== IGFBP7, Uncharacterized protein, Cavia porcellus ==

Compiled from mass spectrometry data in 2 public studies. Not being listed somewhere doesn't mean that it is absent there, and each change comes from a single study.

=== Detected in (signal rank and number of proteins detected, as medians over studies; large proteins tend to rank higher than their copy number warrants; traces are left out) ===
- choroid; rank 1400 of 6700 (1 study)
- sclera; rank 1900 of 6100 (1 study)

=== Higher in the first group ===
- aortic constriction plus isoproterenol heart failure vs sham control — left ventricle free wall of guinea pig hearts — 2.2-fold (n=4)